## Glutamine synthetase (VIT_05s0020g02480) in Vitis vinifera

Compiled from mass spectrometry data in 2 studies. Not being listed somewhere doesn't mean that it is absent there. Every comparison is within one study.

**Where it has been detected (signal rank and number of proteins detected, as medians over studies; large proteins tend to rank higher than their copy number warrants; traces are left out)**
young leaf | rank 31 of 2400 (1 study)
young leaf (Vitis vinifera with Grapevine red blotch virus) | rank 37 of 2400 (1 study)
leaf | rank 45 of 2900 (1 study)
leaf (Vitis vinifera with Grapevine red blotch virus) | rank 48 of 3000 (1 study)
leaf petiole (Vitis vinifera with Grapevine red blotch virus) | rank 180 of 4000 (1 study)
leaf petiole | rank 260 of 3900 (1 study)
berry mesocarp | rank 170 of 1400 (1 study)

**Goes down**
veraison vs pre-veraison, in berry mesocarp of Niagara Rosada grapevine: 3.9x (n=3)
post-veraison vs pre-veraison, in berry mesocarp of Niagara Rosada grapevine: 7.2x (n=3)
post-veraison vs veraison, in berry mesocarp of Niagara Rosada grapevine: 1.8x (n=3)